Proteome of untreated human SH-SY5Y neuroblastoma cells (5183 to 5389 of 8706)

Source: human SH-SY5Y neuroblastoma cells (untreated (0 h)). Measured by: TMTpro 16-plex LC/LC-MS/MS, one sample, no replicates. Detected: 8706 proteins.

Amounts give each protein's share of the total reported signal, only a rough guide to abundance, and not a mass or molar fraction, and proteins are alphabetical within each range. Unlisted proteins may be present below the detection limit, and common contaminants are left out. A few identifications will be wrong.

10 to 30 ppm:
• ABL1 Tyrosine-protein kinase ABL1
• ADGRL1 Adhesion G protein-coupled receptor L1
• AFG1L AFG1-like ATPase
• AGPAT2 1-acyl-sn-glycerol-3-phosphate acyltransferase beta
• AKAP5 A-kinase anchor protein 5
• AMMECR1 Nuclear protein AMMECR1
• AMPD3 AMP deaminase 3
• AMT Aminomethyltransferase, mitochondrial
• APOO MICOS complex subunit MIC26
• APPL1 DCC-interacting protein 13-alpha
• ATAD2B ATPase family AAA domain-containing protein 2B
• ATG2B Autophagy-related protein 2 homolog B
• ATRN Attractin
• B4DHK3 cDNA FLJ53788, highly similar to Homo sapiens misato homolog 1 (MSTO1), mRNA
• B4GALNT1 Beta-1,4 N-acetylgalactosaminyltransferase 1
• BAG3 BAG family molecular chaperone regulator 3
• BICRA BRD4-interacting chromatin-remodeling complex-associated protein
• BLOC1S4 Biogenesis of lysosome-related organelles complex 1 subunit 4
• BLTP1 Bridge-like lipid transfer protein family member 1
• BLTP3B Bridge-like lipid transfer protein family member 3B
• BRMS1L Breast cancer metastasis-suppressor 1-like protein
• BRPF1 Peregrin
• BRPF3 Bromodomain and PHD finger-containing protein 3
• BSN Protein bassoon
• C15orf40 UPF0235 protein C15orf40
• C17orf75 Protein Njmu-R1
• C1orf50 Uncharacterized protein C1orf50
• C5orf22 UPF0489 protein C5orf22
• CACNB3 Voltage-dependent L-type calcium channel subunit beta-3
• CCM2 Cerebral cavernous malformations 2 protein
• CD63 CD63 antigen
• CD99L2 CD99 antigen-like protein 2
• CENPE Centromere-associated protein E
• CEP55 Centrosomal protein of 55 kDa
• CERK Ceramide kinase
• CERS5 Ceramide synthase 5
• CNNM2 Metal transporter CNNM2
• CNTLN Centlein
• COL5A3 Collagen alpha-3(V) chain
• COP1 E3 ubiquitin-protein ligase COP1
• COPS7B COP9 signalosome complex subunit 7b
• CSGALNACT2 Chondroitin sulfate N-acetylgalactosaminyltransferase 2
• CTH Cystathionine gamma-lyase
• D2HGDH D-2-hydroxyglutarate dehydrogenase, mitochondrial
• DCP1A mRNA-decapping enzyme 1A
• DECR2 Peroxisomal 2,4-dienoyl-CoA reductase [(3E)-enoyl-CoA-producing]
• DEF6 Differentially expressed in FDCP 6 homolog
• DENND3 DENN domain-containing protein 3
• DIP2A Disco-interacting protein 2 homolog A
• DKFZp566H033 DNA-directed DNA polymerase
• DMAC2 Distal membrane-arm assembly complex protein 2
• DNAJB4 DnaJ homolog subfamily B member 4
• DUSP23 Dual specificity protein phosphatase 23
• DYNC2I1 Cytoplasmic dynein 2 intermediate chain 1
• ECHDC1 Ethylmalonyl-CoA decarboxylase
• EHHADH Peroxisomal bifunctional enzyme
• EIF3M Eukaryotic translation initiation factor 3 subunit M
• ELP6 Elongator complex protein 6
• EPHA2 Ephrin type-A receptor 2
• EPN2 Epsin-2
• ETFDH Electron transfer flavoprotein-ubiquinone oxidoreductase, mitochondrial
• EVI5 Ecotropic viral integration site 5 protein homolog
• FAM193B Protein FAM193B
• FIS1 Mitochondrial fission 1 protein
• FNBP1L Formin-binding protein 1-like
• FRMPD3 FERM and PDZ domain-containing protein 3
• FSD1L FSD1-like protein
• GDAP1L1 Ganglioside-induced differentiation-associated protein 1-like 1
• GLRX Glutaredoxin-1
• GNAZ Guanine nucleotide-binding protein G(z) subunit alpha
• GOLGA1 Golgin subfamily A member 1
• GOSR1 Golgi SNAP receptor complex member 1
• GTF2H1 General transcription factor IIH subunit 1
• H0YIV9 Glutamyl-tRNA(Gln) amidotransferase subunit C, mitochondrial
• HACE1 E3 ubiquitin-protein ligase HACE1
• HAUS1 HAUS augmin-like complex subunit 1
• HIF1AN Hypoxia-inducible factor 1-alpha inhibitor
• HLCS Biotin--protein ligase
• IFIT1 Antiviral innate immune response effector IFIT1
• IFT27 Intraflagellar transport protein 27 homolog
• IGSF9 Protein turtle homolog A
• INIP SOSS complex subunit C
• INTS6L Integrator complex subunit 6-like
• IP6K2 Inositol hexakisphosphate kinase 2
• JMY Junction-mediating and -regulatory protein
• JPH4 Junctophilin-4
• KATNB1 Katanin p80 WD40 repeat-containing subunit B1
• KDM4A Lysine-specific demethylase 4A
• KHK Ketohexokinase
• KIAA1549 UPF0606 protein KIAA1549
• KMT2C Histone-lysine N-methyltransferase 2C
• KNL1 Outer kinetochore KNL1 complex subunit KNL1
• KTI12 Protein KTI12 homolog
• LCOR Ligand-dependent corepressor
• LIAT1 Protein LIAT1
• LRCH2 Leucine-rich repeat and calponin homology domain-containing protein 2
• LRRC45 Leucine-rich repeat-containing protein 45
• LRRC8B Volume-regulated anion channel subunit LRRC8B
• MADD MAP kinase-activating death domain protein
• MAN1A1 Mannosyl-oligosaccharide 1,2-alpha-mannosidase IA
• MAU2 MAU2 chromatid cohesion factor homolog
• MB21D2 Nucleotidyltransferase MB21D2
• MCRS1 Microspherule protein 1
• MCU Calcium uniporter protein, mitochondrial
• MED30 Mediator of RNA polymerase II transcription subunit 30
• MNAT1 CDK-activating kinase assembly factor MAT1
• MTIF3 Translation initiation factor IF-3, mitochondrial
• MTO1 5-taurinomethyluridine-[tRNA] synthase subunit MTO1, mitochondrial
• MYO5C Unconventional myosin-Vc
• NAA30 N-alpha-acetyltransferase 30
• NCK1 SH2/SH3 adapter protein NCK1
• NCKAP5L Nck-associated protein 5-like
• NDUFB8 NADH dehydrogenase [ubiquinone] 1 beta subcomplex subunit 8, mitochondrial
• NID1 Nidogen-1
• NIN Ninein
• NKIRAS2 NF-kappa-B inhibitor-interacting Ras-like protein 2
• NUDT4 Diphosphoinositol polyphosphate phosphohydrolase 2
• NUMB Protein numb homolog
• OCIAD2 OCIA domain-containing protein 2
• OFD1 Centriole and centriolar satellite protein OFD1
• OGFOD3 2-oxoglutarate and iron-dependent oxygenase domain-containing protein 3
• PALM3 Paralemmin-3
• PGM2L1 Glucose 1,6-bisphosphate synthase
• PHF10 PHD finger protein 10
• PIGK GPI-anchor transamidase
• PIK3CB Phosphatidylinositol 4,5-bisphosphate 3-kinase catalytic subunit beta isoform
• PLEKHM2 Pleckstrin homology domain-containing family M member 2
• PLXNB1 Plexin-B1
• POFUT2 GDP-fucose protein O-fucosyltransferase 2
• POMZP3 POM121 and ZP3 fusion protein
• PPFIA2 Liprin-alpha-2
• PPFIBP2 Liprin-beta-2
• PSEN2 Presenilin-2
• PTP4A1 Protein tyrosine phosphatase type IVA 1
• RAB11FIP1 Rab11 family-interacting protein 1
• RAB23 Ras-related protein Rab-23
• RAB30 Ras-related protein Rab-30
• RAB4B Ras-related protein Rab-4B
• RAP1GAP2 Rap1 GTPase-activating protein 2
• REV3L DNA polymerase zeta catalytic subunit
• RFXANK DNA-binding protein RFXANK
• ROBO1 Roundabout homolog 1
• RPAP1 RNA polymerase II-associated protein 1
• RPP30 Ribonuclease P protein subunit p30
• RPS6KA6 Ribosomal protein S6 kinase alpha-6
• SCART1 Scavenger receptor cysteine-rich domain-containing protein SCART1
• SH3BP5 SH3 domain-binding protein 5
• SIK3 Serine/threonine-protein kinase SIK3
• SIKE1 Suppressor of IKBKE 1
• SLC25A25 Mitochondrial adenyl nucleotide antiporter SLC25A25
• SMURF2 E3 ubiquitin-protein ligase SMURF2
• SMYD2 N-lysine methyltransferase SMYD2
• SNAP47 Synaptosomal-associated protein 47
• SNRNP27 U4/U6.U5 small nuclear ribonucleoprotein 27 kDa protein
• SNX15 Sorting nexin-15
• SNX8 Sorting nexin-8
• SRGAP3 SLIT-ROBO Rho GTPase-activating protein 3
• STX2 Syntaxin-2
• STX6 Syntaxin-6
• TADA1 Transcriptional adapter 1
• TAF4 Transcription initiation factor TFIID subunit 4
• TAF5L TAF5-like RNA polymerase II p300/CBP-associated factor-associated factor 65 kDa subunit 5L
• TANK TRAF family member-associated NF-kappa-B activator
• TET1 Methylcytosine dioxygenase TET1
• TMA16 Translation machinery-associated protein 16
• TMCC1 Transmembrane and coiled-coil domains protein 1
• TMEM165 Putative divalent cation/proton antiporter TMEM165
• TMEM259 Membralin
• TMEM41B Transmembrane protein 41B
• TMEM65 Transmembrane protein 65
• TMEM97 Sigma intracellular receptor 2
• TNRC18 Trinucleotide repeat-containing gene 18 protein
• TRAPPC9 Trafficking protein particle complex subunit 9
• TRIP10 Cdc42-interacting protein 4
• TXNIP Thioredoxin-interacting protein
• UFM1 Ubiquitin-fold modifier 1
• UQCC2 Ubiquinol-cytochrome c reductase complex assembly factor 2
• UQCC6 Ubiquinol-cytochrome c reductase complex assembly factor 6
• UROD Uroporphyrinogen decarboxylase
• USP25 Ubiquitin carboxyl-terminal hydrolase 25
• USP46 Ubiquitin carboxyl-terminal hydrolase 46
• USP6NL USP6 N-terminal-like protein
• VPS35L VPS35 endosomal protein-sorting factor-like
• VPS37A Vacuolar protein sorting-associated protein 37A
• VPS37B Vacuolar protein sorting-associated protein 37B
• WASF3 Actin-binding protein WASF3
• WDFY3 WD repeat and FYVE domain-containing protein 3
• WDR74 WD repeat-containing protein 74
• WWP1 NEDD4-like E3 ubiquitin-protein ligase WWP1
• XPC DNA repair protein complementing XP-C cells
• YEATS2 YEATS domain-containing protein 2
• ZBTB10 Zinc finger and BTB domain-containing protein 10
• ZBTB34 Zinc finger and BTB domain-containing protein 34
• ZC3H7A Zinc finger CCCH domain-containing protein 7A
• ZC3H8 Zinc finger CCCH domain-containing protein 8
• ZDHHC17 Palmitoyltransferase ZDHHC17
• ZFHX2 Zinc finger homeobox protein 2
• ZFP91 E3 ubiquitin-protein ligase ZFP91
• ZGPAT Zinc finger CCCH-type with G patch domain-containing protein
• ZHX1 Zinc fingers and homeoboxes protein 1
• ZMAT4 Zinc finger matrin-type protein 4
• ZNF117 Zinc finger protein 117
• ZNF3 Zinc finger protein 3
• ZNF579 Zinc finger protein 579
• ZNF644 Zinc finger protein 644
• ZNF91 Zinc finger protein 91
• ZNF93 Zinc finger protein 93